== BP0701 – Arabinose-5-phosphate isomerase in Bordetella pertussis ==

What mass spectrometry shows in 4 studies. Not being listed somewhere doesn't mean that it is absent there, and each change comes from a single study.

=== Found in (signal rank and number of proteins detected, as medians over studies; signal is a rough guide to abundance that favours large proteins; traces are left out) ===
  cultured cells [#550 of 1500 (4 studies, 320 to 670)]

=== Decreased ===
  hfq deletion vs wild type, both in iron-replete medium, in Bordetella pertussis Tohama I cultured in Steiner-Scholte medium: 3.1x (n=4)
  hfq deletion vs wild type, both in iron-depleted medium, in Bordetella pertussis Tohama I cultured in Steiner-Scholte medium: 4.3x (n=4)